# Acanthamoeba castellanii Eukaryotic porin protein (ACA1_105930)

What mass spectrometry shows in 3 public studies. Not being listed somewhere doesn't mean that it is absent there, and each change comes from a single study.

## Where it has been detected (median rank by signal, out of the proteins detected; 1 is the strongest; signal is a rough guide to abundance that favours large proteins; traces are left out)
* virions (Melbournevirus with Acanthamoeba castellanii)	no. 66 of 360 (1 study)

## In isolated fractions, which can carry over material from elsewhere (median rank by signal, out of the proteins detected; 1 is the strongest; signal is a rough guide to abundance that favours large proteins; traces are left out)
* cyst, cyst wall	no. 36 of 440 (1 study)
* cultured cells, extracellular vesicles	no. 19 of 97 (1 study)